**Arabidopsis thaliana CCB3 (Protein COFACTOR ASSEMBLY OF COMPLEX C SUBUNIT B CCB3, chloroplastic)**

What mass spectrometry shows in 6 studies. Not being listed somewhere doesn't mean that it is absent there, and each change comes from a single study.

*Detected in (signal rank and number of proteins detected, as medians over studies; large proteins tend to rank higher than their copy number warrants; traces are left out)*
• whole plant; #2100 of 7300 (2 studies, 1800 to 2400)
• rosette; #2500 of 4600 (2 studies, 1500 to 3500)

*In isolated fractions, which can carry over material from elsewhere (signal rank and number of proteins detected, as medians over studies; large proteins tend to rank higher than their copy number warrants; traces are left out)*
• shoot, thylakoids; #520 of 2600 (1 study)

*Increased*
• pNHP2 line vs wild type [leaves of 28-day-old Arabidopsis thaliana plants]: 1.7-fold (n=3)